# Arabidopsis thaliana At5g44500 – Small nuclear ribonucleoprotein-associated protein

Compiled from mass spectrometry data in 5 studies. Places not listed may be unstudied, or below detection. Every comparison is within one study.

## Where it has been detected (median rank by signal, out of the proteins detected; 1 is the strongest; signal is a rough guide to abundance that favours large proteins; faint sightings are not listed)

- leaf [#1600 of 2900 (2 studies, 1500 to 1800)]
- whole plant [#2200 of 4000 (2 studies, 1900 to 2500)]
- shoot [#2400 of 3700 (1 study)]

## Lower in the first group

- 8 h high light vs normal light, in leaves of 5-week-old Arabidopsis thaliana Col-0 plants: 1.9x (n=4)